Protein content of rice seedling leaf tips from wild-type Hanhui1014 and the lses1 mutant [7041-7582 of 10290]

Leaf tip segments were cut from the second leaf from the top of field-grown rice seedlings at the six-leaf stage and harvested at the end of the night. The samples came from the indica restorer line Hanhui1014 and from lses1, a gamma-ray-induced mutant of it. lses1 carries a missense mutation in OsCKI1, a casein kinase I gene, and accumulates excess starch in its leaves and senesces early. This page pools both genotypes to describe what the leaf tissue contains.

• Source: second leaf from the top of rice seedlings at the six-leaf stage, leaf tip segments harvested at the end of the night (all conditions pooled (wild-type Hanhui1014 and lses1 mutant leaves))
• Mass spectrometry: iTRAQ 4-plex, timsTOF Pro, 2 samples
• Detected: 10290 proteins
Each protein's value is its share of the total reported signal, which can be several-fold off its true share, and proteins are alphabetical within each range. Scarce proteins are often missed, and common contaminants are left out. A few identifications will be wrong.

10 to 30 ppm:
• Peptidyl-prolyl cis-trans isomerase (A0A0E0FF67)
• ER membrane protein complex subunit 1 (A0A0E0HB99)
• Amidophosphoribosyltransferase (A0A0E0HEW9)
• Fibronectin type III-like domain-containing protein (A0A0E0HL47)
• Serine/threonine-protein phosphatase 2A 55 kDa regulatory subunit B (A0A0E0HSL2)
• RCK N-terminal domain-containing protein (A0A0E0JCK0)
• Fasciclin-like arabinogalactan-protein-like (K0155C03.33)
• Peptidyl-prolyl cis-trans isomerase (Os01g0111100)
• Os01g0978400 protein (Os01g0978400)
• Os02g0752200 protein (Os02g0752200)
• Peroxidase (Os03g0762300)
• OSJNBa0081C01.20 protein (Os04g0531900)
• Os05g0230600 protein (Os05g0230600)
• Amidophosphoribosyltransferase (Os05g0430800)
• Os12g0617800 protein (Os12g0617800)
• Fibronectin type III-like domain-containing protein (OsI_08964)
• Peroxidase (OsI_13636)
• Uncharacterized protein (OsI_16758)
• ER membrane protein complex subunit 1 (OsI_19058)
• Amidophosphoribosyltransferase (OsI_20066)
• RCC1-like domain-containing protein (OsI_29322)
• RCK N-terminal domain-containing protein (OsI_39137)
• RCK N-terminal domain-containing protein (OsJ_21719)
• Os08g0321000 protein (P0005C02.108)
• Peroxidase (prx50)

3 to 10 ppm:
• Galactose mutarotase N-terminal barrel domain-containing protein (A0A0E0FFR9)
• 3-oxo-5-alpha-steroid 4-dehydrogenase C-terminal domain-containing protein (A0A0E0FG92)
• Histone H2B (A0A0E0FGD2)
• phosphoribosylaminoimidazole carboxylase (A0A0E0FHX0)
• AP-1 complex subunit gamma (A0A0E0FI17)
• AP-1 complex subunit gamma (A0A0E0FI18)
• Fe2OG dioxygenase domain-containing protein (A0A0E0FLE4)
• non-specific serine/threonine protein kinase (A0A0E0FQ38)
• ADP ATP carrier protein (A0A0E0FQ83)
• Uncharacterized protein (A0A0E0FQD6)
• Peptide transporter (A0A0E0FQU1)
• Peptide transporter (A0A0E0FQU2)
• Ultraviolet-B receptor UVR8 (A0A0E0FSJ7)
• Uncharacterized protein (A0A0E0FSM9)
• alpha,alpha-trehalose-phosphate synthase (UDP-forming) (A0A0E0FT52)
• Pectinesterase (A0A0E0FUA4)
• Uncharacterized protein (A0A0E0FUK6)
• Uncharacterized protein (A0A0E0FUK7)
• Protein kinase domain-containing protein (A0A0E0FV05)
• Peptidylprolyl isomerase (A0A0E0FXJ9)
• eIF-4F 25 kDa subunit (A0A0E0FZG8)
• Phosphatidate cytidylyltransferase (A0A0E0G0H9)
• Putative gamma-glutamylcyclotransferase (A0A0E0G102)
• GRAM domain-containing protein (A0A0E0G2A2)
• RRM domain-containing protein (A0A0E0G2I7)
• Homeobox domain-containing protein (A0A0E0G2M1)
• ADF-H domain-containing protein (A0A0E0G2X5)
• cinnamyl-alcohol dehydrogenase (A0A0E0G2Z8)
• Citrate synthase (A0A0E0G382)
• nicotianamine aminotransferase (A0A0E0G5C0)
• Importin N-terminal domain-containing protein (A0A0E0G6J9)
• Probable sodium/metabolite cotransporter BASS4, chloroplastic (A0A0E0G7Q2)
• PLAT domain-containing protein (A0A0E0GCU0)
• Formyl transferase N-terminal domain-containing protein (A0A0E0GFJ1)
• Mitochondrial outer membrane protein porin 6 (A0A0E0GGI4)
• Mitochondrial outer membrane protein porin 6 (A0A0E0GGI6)
• V-type proton ATPase subunit a (A0A0E0GJS4)
• Uncharacterized protein (A0A0E0GKN7)
• J domain-containing protein (A0A0E0GL40)
• J domain-containing protein (A0A0E0GL41)
• ATP-dependent Clp protease proteolytic subunit (A0A0E0GMA0)
• Phosphofructokinase domain-containing protein (A0A0E0GN17)
• Jacalin-type lectin domain-containing protein (A0A0E0GNU6)
• VWFA domain-containing protein (A0A0E0GP04)
• AB hydrolase-1 domain-containing protein (A0A0E0GPG5)
• Protein DETOXIFICATION (A0A0E0GPU7)
• RanBD1 domain-containing protein (A0A0E0GRH8)
• RanBD1 domain-containing protein (A0A0E0GRH9)
• Uncharacterized protein (A0A0E0GS69)
• Uncharacterized protein (A0A0E0GSZ7)
• FAD synthase (A0A0E0GV31)
• FAD synthase (A0A0E0GV32)
• Methyltransferase small domain-containing protein (A0A0E0GVT4)
• CMP/dCMP-type deaminase domain-containing protein (A0A0E0GW24)
• CMP/dCMP-type deaminase domain-containing protein (A0A0E0GW25)
• AIG1-type G domain-containing protein (A0A0E0GW28)
• Uncharacterized protein (A0A0E0GWE3)
• Glycine cleavage system H protein (A0A0E0GWR7)
• CBS domain-containing protein (A0A0E0GZS3)
• Sm domain-containing protein (A0A0E0GZX6)
• AB hydrolase-1 domain-containing protein (A0A0E0H0G0)
• AB hydrolase-1 domain-containing protein (A0A0E0H0G1)
• DFDF domain-containing protein (A0A0E0H0V8)
• DFDF domain-containing protein (A0A0E0H0V9)
• DNA/RNA-binding protein Alba-like domain-containing protein (A0A0E0H0W9)
• DUF7781 domain-containing protein (A0A0E0H1F1)
• protein-serine/threonine phosphatase (A0A0E0H1K1)
• Isopropylmalate dehydrogenase-like domain-containing protein (A0A0E0H259)
• 26S proteasome regulatory subunit RPN7 (A0A0E0H2B2)
• Isocitrate lyase (A0A0E0H2W2)
• Serine aminopeptidase S33 domain-containing protein (A0A0E0H3D8)
• Fibronectin type III-like domain-containing protein (A0A0E0H3H0)
• Actin (A0A0E0H4X6)
• Protein TIC 22-like, chloroplastic (A0A0E0H5E2)
• protein-serine/threonine phosphatase (A0A0E0H6Y9)
• UBC core domain-containing protein (A0A0E0H7M6)
• Smr domain-containing protein (A0A0E0H7N8)
• Methionine S-methyltransferase (A0A0E0H8B9)
• Uncharacterized protein (A0A0E0H929)
• Serine/threonine-protein phosphatase (A0A0E0H9A1)
• Serine/threonine-protein phosphatase (A0A0E0H9A2)
• Ubiquitin-like protease family profile domain-containing protein (A0A0E0HB02)
• Eukaryotic translation initiation factor 3 subunit L (A0A0E0HB86)
• 4-coumarate--CoA ligase (A0A0E0HCI9)
• 4-hydroxy-7-methoxy-3-oxo-3,4-dihydro-2H-1,4-benzoxazin-2-yl glucosidebeta-D-glucosidase (A0A0E0HDF3)
• Uncharacterized protein (A0A0E0HDF4)
• CNNM transmembrane domain-containing protein (A0A0E0HE04)
• CNNM transmembrane domain-containing protein (A0A0E0HE05)
• NAD(P)H dehydrogenase (quinone) (A0A0E0HGH2)
• 2-oxoglutarate-dependent dioxygenase DAO (A0A0E0HIW1)
• Band 7 domain-containing protein (A0A0E0HJ76)
• Band 7 domain-containing protein (A0A0E0HJ77)
• Band 7 domain-containing protein (A0A0E0HJ78)
• Uncharacterized protein (A0A0E0HJB5)
• Monocopper oxidase-like protein SKU5 (A0A0E0HJM2)
• Serine/threonine-protein kinase (A0A0E0HJW4)
• Caleosin (A0A0E0HJX6)
• Uncharacterized protein (A0A0E0HK33)
• tyrosine--tRNA ligase (A0A0E0HKF4)
• BAH domain-containing protein (A0A0E0HLD9)
• BAH domain-containing protein (A0A0E0HLE0)
• demethylphylloquinone reductase (A0A0E0HMN3)
• Chromatin structure-remodeling complex protein SYD (A0A0E0HNL6)
• Flavin-containing monooxygenase (A0A0E0HRV4)
• ARID domain-containing protein (A0A0E0HTM4)
• non-specific serine/threonine protein kinase (A0A0E0HUK1)
• DNL-type domain-containing protein (A0A0E0HVN8)
• DNL-type domain-containing protein (A0A0E0HVN9)
• Calcium-binding EF hand family protein (A0A0E0HVU0)
• Glycosyltransferase (A0A0E0I190)
• Serine/threonine-protein kinase (A0A0E0I254)
• Protein-serine/threonine kinase (A0A0E0I4L7)
• Protein-serine/threonine kinase (A0A0E0I4L8)
• NADH dehydrogenase (A0A0E0I4P2)
• Nuclear pore complex protein NUP214 (A0A0E0I5U5)
• Nuclear pore complex protein NUP214 (A0A0E0I5U6)
• Nicalin (A0A0E0I688)
• J domain-containing protein (A0A0E0I6S7)
• Uncharacterized protein (A0A0E0IB66)
• Nitrate reductase (A0A0E0ID56)
• Phosphoribosylglycinamide formyltransferase, chloroplastic (A0A0E0IDY8)
• phosphoribosylglycinamide formyltransferase 1 (A0A0E0IDZ0)
• JmjC domain-containing protein (A0A0E0IE85)
• JmjC domain-containing protein (A0A0E0IE86)
• JmjC domain-containing protein (A0A0E0IE87)
• JmjC domain-containing protein (A0A0E0IE88)
• JmjC domain-containing protein (A0A0E0IE89)
• JmjC domain-containing protein (A0A0E0IE90)
• Purple acid phosphatase (A0A0E0IEZ5)
• Purple acid phosphatase (A0A0E0IEZ6)
• Purple acid phosphatase (A0A0E0IEZ7)
• Threonylcarbamoyl-AMP synthase (A0A0E0IF00)
• Flowering time control protein FCA (A0A0E0IGF5)
• Flowering time control protein FCA (A0A0E0IGF6)
• Flowering time control protein FCA (A0A0E0IGF7)
• GBF-interacting protein 1 N-terminal domain-containing protein (A0A0E0IH26)
• Fe-S metabolism associated domain-containing protein (A0A0E0IH71)
• Serine/threonine-protein phosphatase (A0A0E0IHF6)
• Acyl-[acyl-carrier-protein] hydrolase (A0A0E0IM30)
• FAD-dependent oxidoreductase domain-containing protein 1 (A0A0E0IMA6)
• Sm domain-containing protein (A0A0E0IRA3)
• Carbohydrate kinase PfkB domain-containing protein (A0A0E0IT67)
• Uncharacterized protein (A0A0E0IUB4)
• Ethanolamine-phosphate cytidylyltransferase (A0A0E0IXJ2)
• Ethanolamine-phosphate cytidylyltransferase (A0A0E0IXJ3)
• Peptidylprolyl isomerase (A0A0E0IYD8)
• Dienelactone hydrolase domain-containing protein (A0A0E0J0P7)
• ENTH domain-containing protein (A0A0E0J235)
• ubiquitinyl hydrolase 1 (A0A0E0J3G7)
• ubiquitinyl hydrolase 1 (A0A0E0J3G8)
• ubiquitinyl hydrolase 1 (A0A0E0J3G9)
• ubiquitinyl hydrolase 1 (A0A0E0J3H0)
• Peptidylprolyl isomerase (A0A0E0J6N4)
• Peptidylprolyl isomerase (A0A0E0J6N5)
• WH1 domain-containing protein (A0A0E0J6Y6)
• Rab-GAP TBC domain-containing protein (A0A0E0J8C4)
• Prefoldin subunit 2 (A0A0E0JAG3)
• Prefoldin subunit 2 (A0A0E0JAG4)
• DM2 domain-containing protein (A0A0E0JAW0)
• DM2 domain-containing protein (A0A0E0JAW1)
• pyridoxal kinase (A0A0E0JC28)
• Methylcrotonoyl-CoA carboxylase subunit alpha, mitochondrial (A0A0E0JC57)
• Methylcrotonoyl-CoA carboxylase subunit alpha, mitochondrial (A0A0E0JC58)
• Mitochondrial formate dehydrogenase 1 (A6N0B2)
• Actin-2 (ACT2)
• Actin-depolymerizing factor 7 (ADF7)
• Hydroxyproline-rich glycoprotein family protein-like (B1077E10.22)
• N-acetyltransferase and Transcription factor-like protein (B1168A08.18)
• cDNA clone:J013151G13 full insert sequence (B7EF23)
• cDNA clone:J023036E09 full insert sequence (B7EH87)
• Probable sodium/metabolite cotransporter BASS4, chloroplastic (BASS4)
• Serine/threonine-protein phosphatase BSL1 homolog (BSL1)
• BURP domain-containing protein 6 (BURP6)
• Cinnamyl alcohol dehydrogenase 2 (CAD2)
• Lipoxygenase 7, chloroplastic (CM-LOX1)
• Probable esterase D14L (D14L)
• Serine/threonine protein kinase (DPK4)
• Eukaryotic translation initiation factor 4E-1 (eIF4E)
• Flowering time control protein FCA (FCA)
• Cinnamyl-alcohol dehydrogenase (GH2)
• H0624F09.11 protein (H0624F09.11)
• H0717B12.5 protein (H0717B12.5)
• H0805A05.13 protein (H0805A05.13)
• H0815C01.7 protein (H0815C01.7)
• H0901F07.7 protein (H0901F07.7)
• Histone H2B.6 (H2B.6)
• Histone H2B.8 (H2B.8)
• Hypersensitive-induced response protein-like protein 1 (HIRL1)
• Homeobox protein knotted-1-like 2 (HOS58)
• Putative threonyl-tRNA synthetase (K0122H06.9)
• (RAP Annotation release2) Formyltetrahydrofolate deformylase family protein (LOC_Os03g01222)
• 60S ribosomal protein L21 putative expressed (LOC_Os03g04750)
• FH protein interacting protein FIP1 putative expressed (LOC_Os03g08860)
• Arogenate dehydratase (LOC_Os03g17730)
• Putative beta-glucosidase-aggregating factor (LOC_Os03g28170)
• von Willebrand factor type A domain containing protein expressed (LOC_Os03g29350)
• Protein DETOXIFICATION (LOC_Os03g37411)
• RanBP1 domain containing protein expressed (LOC_Os03g46480)
• Riboflavin biosynthesis protein putative expressed (LOC_Os03g58710)
• Ubiquitin-conjugating enzyme E2 M putative expressed (LOC_Os10g11260)
• Kinase pfkB family protein (LOC_Os10g32830)
• Nuclear protein E3-3 isoform a putative expressed (LOC_Os10g42090)
• Peroxidase (LOC_Os11g02100)
• Oxidoreductase, short chain dehydrogenase/reductase family protein, expressed (LOC_Os11g16410)
• Endo-1 31 4-beta-D-glucanase putative expressed (LOC_Os11g17540)
• Ubiquitin carboxyl-terminal hydrolase family protein expressed (LOC_Os11g36470)
• Peroxidase (LOC_Os12g02060)
• Cytidylyltransferase family protein expressed (LOC_Os12g02820)
• KE2 family protein expressed (LOC_Os12g30060)
• Methylcrotonoyl-CoA carboxylase subunit alpha, mitochondrial (MCCA)
• Purple acid phosphatase (NPP1)
• Isopenicillin N synthase-like Fe(2+) 2OG dioxygenase domain-containing protein (OJ1126_B10.2)
• Os07g0637300 protein (OJ1136_D11.126)
• Eukaryotic translation initiation factor 3 subunit L (OJ1212_C10.13)
• FH protein interacting protein FIP1 putative expressed (OJ1217B09.2)
• Putative Endo-1 31 4-beta-D-glucanase (OJ1217_D10.1)
• Putative receptor-like protein kinase (OJ1529_G03.6)
• Caleosin putative expressed (OJ1743A09.14)
• Os07g0565700 protein (OJ1773_H01.113)
• Putative selenium binding protein (Os)
• Os01g0130400 protein (Os01g0130400)
• Os01g0150000 protein (Os01g0150000)
• Os01g0207200 protein (Os01g0207200)
• Os01g0227500 protein (Os01g0227500)
• 2-hydroxyacyl-CoA lyase (Os01g0505400)
• Os01g0641000 protein (Os01g0641000)
• ADP ATP carrier protein (Os01g0647100)
• Os01g0653800 protein (Os01g0653800)
• BNR repeat domain protein-like (Os01g0725600)
• Os01g0729100 protein (Os01g0729100)
• Os01g0749400 protein (Os01g0749400)
• Peptidylprolyl isomerase (Os01g0915800)
• Os02g0126900 protein (Os02g0126900)
• AvrRpt2-induced protein 2-like (Os02g0141000)
• Os02g0223700 protein (Os02g0223700)
• Os02g0224400 protein (Os02g0224400)
• Nicotianamine aminotransferase homolog (Os02g0302700)
• Os02g0510100 protein (Os02g0510100)
• Os02g0753300 protein (Os02g0753300)
• Formyl transferase family protein expressed (Os03g0102100)
• Os03g0222600 protein (Os03g0222600)
• V-type proton ATPase subunit a (Os03g0251500)
• Clathrin assembly protein putative expressed (Os03g0275500)
• ATP-dependent Clp protease proteolytic subunit (Os03g0344900)
• Os03g0399900 protein (Os03g0399900)
• Os03g0667700 protein (Os03g0667700)
• Os03g0692700 protein (Os03g0692700)
• Guanine deaminase putative expressed (Os03g0833900)
• AIG1 family protein expressed (Os03g0835100)
• OSJNBa0072D21.10 protein (Os04g0382300)
• Os04g0388900 protein (Os04g0388900)
• OSJNBa0073L04.5 protein (Os04g0411800)
• Os04g0428950 protein (Os04g0428950)
• Os04g0429800 protein (Os04g0429800)
• Os04g0446200 protein (Os04g0446200)
• Probable protein phosphatase 2C 41 (Os04g0452000)
• Os04g0479200 protein (Os04g0479200)
• Os04g0638100 protein (Os04g0638100)
• Probable protein phosphatase 2C 45 (Os04g0659500)
• Os05g0113400 protein (Os05g0113400)
• Os05g0136900 protein (Os05g0136900)
• Os05g0207900 protein (Os05g0207900)
• Eukaryotic translation initiation factor 3 subunit L (Os05g0227700)
• Long chain acyl-CoA synthetase (Os05g0317200)
• Os05g0395300 protein (Os05g0395300)
• Os05g0455700 protein (Os05g0455700)
• Os05g0465100 protein (Os05g0465100)
• 'putative 1 4-benzoquinone reductase (Os05g0501300)
• Os05g0591900 protein (Os05g0591900)
• Os05g0594800 protein (Os05g0594800)
• Os06g0109000 protein (Os06g0109000)
• AP-1 complex subunit gamma (Os06g0167100)
• Os06g0663400 protein (Os06g0663400)
• Os06g0724400 protein (Os06g0724400)
• Calcium-binding EF hand protein-like (Os06g0728600)
• Glycosyltransferase (Os07g0503500)
• Os07g0637300 protein (Os07g0637300)
• Nicalin (Os08g0102100)
• Os08g0127600 protein (Os08g0127600)
• Os08g0238200 protein (Os08g0238200)
• Os08g0295300 protein (Os08g0295300)
• Os08g0379300 protein (Os08g0379300)
• Os08g0500900 protein (Os08g0500900)
• Os08g0501132 protein (Os08g0501132)
• Os08g0508500 protein (Os08g0508500)
• Lipoxygenase (Os08g0508800)
• Serine/threonine-protein phosphatase (Os09g0284200)
• CMV 1a interacting protein 1 putative expressed (Os10g0181600)
• Os10g0190000 protein (Os10g0190000)
• Os10g0441800 protein (Os10g0441800)
• Os10g0457000 protein (Os10g0457000)
• Os11g0123400 protein (Os11g0123400)
• Peptidylprolyl isomerase (Os11g0148300)
• Os11g0199700 protein (Os11g0199700)
• Maf family protein putative expressed (Os11g0549695)
• Peptidylprolyl isomerase (Os12g0145500)
• Dcp1-like decapping family protein expressed (Os12g0156400)
• OSIGBa0092E09.6 protein (OSIGBa0092E09.6)
• B0222C05.1 protein (OSIGBa0093L02.7)
• OSIGBa0116M22.11 protein (OSIGBa0116M22.11)
• OSIGBa0132E09-OSIGBa0108L24.16 protein (OSIGBa0132E09-OSIGBa0108L24.16)
• OSIGBa0140O07.13 protein (OSIGBa0140O07.13)
• Alpha-glucosidase (OsI_00249)
• Uncharacterized protein (OsI_00345)
• 3-oxo-5-alpha-steroid 4-dehydrogenase C-terminal domain-containing protein (OsI_00410)
• Peptide N-acetyl-beta-D-glucosaminyl asparaginase amidase A N-terminal domain-containing protein (OsI_00835)
• Cytochrome P450 71A1 (OsI_00985)
• Uncharacterized protein (OsI_02162)
• non-specific serine/threonine protein kinase (OsI_03022)
• ADP ATP carrier protein (OsI_03061)
• Uncharacterized protein (OsI_03104)
• Ultraviolet-B receptor UVR8 (OsI_03583)
• Uncharacterized protein (OsI_03606)
• alpha,alpha-trehalose-phosphate synthase (UDP-forming) (OsI_03737)
• Uncharacterized protein (OsI_03875)
• Pectinesterase (OsI_04029)
• Protein kinase domain-containing protein (OsI_04221)
• Peptidylprolyl isomerase (OsI_04911)
• Methanethiol oxidase (OsI_04917)
• phosphatidate cytidylyltransferase (OsI_05683)
• Putative gamma-glutamylcyclotransferase (OsI_05803)
• Uncharacterized protein (OsI_06417)
• nicotianamine aminotransferase (OsI_06873)
• Importin N-terminal domain-containing protein (OsI_07188)
• Sm domain-containing protein (OsI_07364)
• PLAT domain-containing protein (OsI_08972)
• Formyl transferase N-terminal domain-containing protein (OsI_09621)
• Mitochondrial outer membrane protein porin 6 (OsI_09925)
• GRAM domain-containing protein (OsI_10309)
• Caleosin (OsI_10569)
• V-type proton ATPase subunit a (OsI_10776)
• ENTH domain-containing protein (OsI_10952)
• Arogenate dehydratase (OsI_11076)
• Uncharacterized protein (OsI_11120)
• ATP-dependent Clp protease proteolytic subunit (OsI_11536)
• Jacalin-type lectin domain-containing protein (OsI_11937)
• Jacalin-type lectin domain-containing protein (OsI_11939)
• VWFA domain-containing protein (OsI_11983)
• AB hydrolase-1 domain-containing protein (OsI_12193)
• Protein DETOXIFICATION (OsI_12313)
• Uncharacterized protein (OsI_12314)
• RanBD1 domain-containing protein (OsI_12927)
• Uncharacterized protein (OsI_13066)
• Uncharacterized protein (OsI_13104)
• Uncharacterized protein (OsI_13324)
• Uncharacterized protein (OsI_13380)
• FAD synthase (OsI_13934)
• Methyltransferase small domain-containing protein (OsI_14129)
• CMP/dCMP-type deaminase domain-containing protein (OsI_14201)
• CBS domain-containing protein (OsI_15626)
• Sm domain-containing protein (OsI_15663)
• AB hydrolase-1 domain-containing protein (OsI_15805)
• DNA/RNA-binding protein Alba-like domain-containing protein (OsI_15915)
• Nicotinate phosphoribosyltransferase (OsI_15928)
• DUF7781 domain-containing protein (OsI_16062)
• protein-serine/threonine phosphatase (OsI_16110)
• Isopropylmalate dehydrogenase-like domain-containing protein (OsI_16326)
• Uncharacterized protein (OsI_17600)
• protein-serine/threonine phosphatase (OsI_17761)
• Smr domain-containing protein (OsI_17950)
• Methionine S-methyltransferase (OsI_18110)
• ADF-H domain-containing protein (OsI_18184)
• Uncharacterized protein (OsI_18372)
• Ubiquitin-like protease family profile domain-containing protein (OsI_18854)
• Eukaryotic translation initiation factor 3 subunit L (OsI_18958)
• 4-coumarate--CoA ligase (OsI_19441)
• CNNM transmembrane domain-containing protein (OsI_19861)
• uracil phosphoribosyltransferase (OsI_20192)
• Rab-GAP TBC domain-containing protein (OsI_20262)
• NAD(P)H dehydrogenase (quinone) (OsI_20508)
• 2-oxoglutarate-dependent dioxygenase DAO (OsI_21100)
• Band 7 domain-containing protein (OsI_21211)
• Uncharacterized protein (OsI_21232)
• Phosphoglycerate mutase-like protein AT74H (OsI_21329)
• Uncharacterized protein (OsI_21389)
• AP-1 complex subunit gamma (OsI_21821)
• NADH:flavin oxidoreductase/NADH oxidase N-terminal domain-containing protein (OsI_22158)
• Chromatin structure-remodeling complex protein SYD (OsI_22408)
• Protein decapping 5 (OsI_23076)
• Flavin-containing monooxygenase (OsI_23222)
• AT-rich interactive domain-containing protein 3 (OsI_23739)
• Proteasome subunit beta (OsI_23870)
• non-specific serine/threonine protein kinase (OsI_24013)
• Glycine cleavage system H protein (OsI_24045)
• DNL-type domain-containing protein (OsI_24501)
• Calcium-binding EF hand family protein (OsI_24534)
• Protein TIC 22-like, chloroplastic (OsI_25669)
• Receptor-like serine/threonine-protein kinase (OsI_26420)
• Serine aminopeptidase S33 domain-containing protein (OsI_26504)
• Protein-serine/threonine kinase (OsI_27023)
• Uncharacterized protein (OsI_27047)
• Nuclear pore complex protein NUP214 (OsI_27378)
• Nicalin (OsI_27484)
• J domain-containing protein (OsI_27672)
• Probable threonine--tRNA ligase, cytoplasmic (OsI_28676)
• Uncharacterized protein (OsI_29062)
• Phosphoribosylglycinamide formyltransferase, chloroplastic (OsI_29770)
• Lipoxygenase (OsI_29815)
• Purple acid phosphatase (OsI_30014)
• Threonylcarbamoyl-AMP synthase (OsI_30017)
• Ubiquitin thioesterase (OsI_30059)
• Uncharacterized protein (OsI_30728)
• Acyl-[acyl-carrier-protein] hydrolase (OsI_31951)
• FAD-dependent oxidoreductase domain-containing protein 1 (OsI_32026)
• Uncharacterized protein (OsI_33775)
• Splicing factor 3B subunit 4 (OsI_33883)
• Carbohydrate kinase PfkB domain-containing protein (OsI_33948)
• Uncharacterized protein (OsI_34120)
• Peroxidase (OsI_34838)
• Ethanolamine-phosphate cytidylyltransferase (OsI_34911)
• Peptidylprolyl isomerase (OsI_35103)
• Ketoreductase domain-containing protein (OsI_35737)
• Peroxidase (OsI_37207)
• Peptidylprolyl isomerase (OsI_37454)
• WH1 domain-containing protein (OsI_37531)
• Prefoldin subunit 2 (OsI_38348)
• Prefoldin subunit 2 (OsI_38349)
• Methylcrotonoyl-CoA carboxylase subunit alpha, mitochondrial (OsI_39029)
• von Willebrand factor type A domain containing protein (OSJNBa0002D18.11)
• Phosphoglycerate mutase-like protein AT74H (OSJNBa0004I20.1)
• Carbohydrate kinase PfkB domain-containing protein (OSJNBa0006L06.12)
• Expressed protein (OSJNBa0031O09.02)
• OSJNBa0042L16.16 protein (OSJNBa0042L16.16)
• OSJNBa0042L16.6 protein (OSJNBa0042L16.6)
• OSJNBa0044K18.22 protein (OSJNBa0044K18.22)
• Putative hydrolases (OSJNBa0054H04.8)
• Putative mitochondrial folate transporter (OSJNBa0054L14.36)
• Expressed protein 5'-partial (OSJNBa0056E06.1)
• Putative pyrophosphate--fructose-6-phosphate 1-phosphotransferase (OSJNBa0060A14.6)
• Methyltransferase domain-containing protein (OSJNBa0095J15.6)
• OSJNBb0003B01.1 protein (OSJNBb0003B01.1)
• OSJNBb0004A17.4 protein (OSJNBb0004A17.4)
• Protein DETOXIFICATION (OSJNBb0015I21.12)
• OSJNBb0017I01.21 protein (OSJNBb0017I01.21)
• Os03g0692700 protein (OSJNBb0021O11.27)
• Expressed protein (OSJNBb0024N19.16)
• RanBP1 domain containing protein (OSJNBb0036M02.12)
• Os07g0551300 protein (OSJNBb0041B22.109)
• Methylase family protein expressed (OSJNBb0081B07.5)
• CNNM transmembrane domain-containing protein (OSJNBb0092G21.2)
• Uncharacterized protein (OSJNBb0101N11.18)
• Uncharacterized protein (OsJ_00241)
• 3-oxo-5-alpha-steroid 4-dehydrogenase C-terminal domain-containing protein (OsJ_00385)
• Uncharacterized protein (OsJ_01987)
• non-specific serine/threonine protein kinase (OsJ_02781)
• ADP ATP carrier protein (OsJ_02814)
• Uncharacterized protein (OsJ_02855)
• Ultraviolet-B receptor UVR8 (OsJ_03316)
• cinnamyl-alcohol dehydrogenase (OsJ_05679)
• Citrate synthase (OsJ_05734)
• Importin N-terminal domain-containing protein (OsJ_06714)
• Methyltransferase type 11 domain-containing protein (OsJ_08055)
• Dienelactone hydrolase domain-containing protein (OsJ_09019)
• Uncharacterized protein (OsJ_09329)
• VWFA domain-containing protein (OsJ_11214)
• AB hydrolase-1 domain-containing protein (OsJ_11398)
• Protein DETOXIFICATION (OsJ_11498)
• CBS domain-containing protein (OsJ_14533)
• Clp R domain-containing protein (OsJ_14686)
• AB hydrolase-1 domain-containing protein (OsJ_14722)
• OSJNBa0027P08.19 protein (OsJ_14949)
• Smr domain-containing protein (OsJ_16650)
• ADF-H domain-containing protein (OsJ_16875)
• Ubiquitin-like protease family profile domain-containing protein (OsJ_17510)
• 4-coumarate--CoA ligase (OsJ_18037)
• CNNM transmembrane domain-containing protein (OsJ_18448)
• uracil phosphoribosyltransferase (OsJ_18781)
• Fe2OG dioxygenase domain-containing protein (OsJ_19648)
• Phosphoglycerate mutase-like protein AT74H (OsJ_19850)
• DNL-type domain-containing protein (OsJ_22696)
• Protein TIC 22-like, chloroplastic (OsJ_23882)
• Receptor-like serine/threonine-protein kinase (OsJ_24675)
• Serine aminopeptidase S33 domain-containing protein (OsJ_24771)
• Protein-serine/threonine kinase (OsJ_25286)
• J domain-containing protein (OsJ_25903)
• threonine--tRNA ligase (OsJ_26793)
• Uncharacterized protein (OsJ_27133)
• Ubiquitin thioesterase (OsJ_28104)
• Ras-related protein RGP1 (OsJ_28668)
• FAD-dependent oxidoreductase domain-containing protein 1 (OsJ_29995)
• UBC core domain-containing protein (OsJ_30936)
• Uncharacterized protein (OsJ_31672)
• Splicing factor 3B subunit 4 (OsJ_31773)
• Carbohydrate kinase PfkB domain-containing protein (OsJ_31824)
• NADH dehydrogenase [ubiquinone] 1 alpha subcomplex assembly factor 3 (OsJ_32539)
• Peroxidase (OsJ_32691)
• Ketoreductase domain-containing protein (OsJ_33575)
• ubiquitinyl hydrolase 1 (OsJ_34325)
• Os01g0142800 protein (P0019D06.17-1)
• Os01g0150000 protein (P0434B04.35-1)
• Citrate synthase (P0437H03.132)
• Os09g0514100 protein (P0450E05.15-1)
• FAD-dependent oxidoreductase domain-containing protein 1 (P0450E05.15-2)
• Putative alpha-glucosidase (P0504H10.9)
• Os02g0742000 protein (P0516G10.37-1)
• Os07g0640100 protein (P0524G08.101)
• Os07g0290800 protein (P0656C04.101)
• Glycine cleavage system H protein (P0686E06.7-1)
• Os08g0531300 protein (P0702E04.1-1)
• Proteasome subunit beta type-3 (PBC1)
• Pyruvate dehydrogenase kinase 1 (PDHK)
• Peroxidase (prx131)
• Peroxidase (prx136)
• ADP ATP carrier protein (Q0IJY1)
• ADP ATP carrier protein (Q2TJ67)
• Ubiquitin-conjugating enzyme putative (Q53QR2)
• Serine/thronine protein kinase-like protein (Q84PD1)
• Citrate synthase (Q9FUJ7)
• Ras-related protein RGP1 (RGP1)
• FAD synthetase, chloroplastic (RIBF)
• Os01g0916400 protein (SBP)
• Threonyl-tRNA synthetase (ThrRS)
• Trehalose-6-phosphate synthase 2 (TPS2)
• Uncharacterized protein (TQR14A11.4)
• Mitochondrial outer membrane protein porin 6 (VDAC6)
• Probable tocopherol O-methyltransferase, chloroplastic (VTE4)
• Chloroplast zebra-necrosis protein (ZN)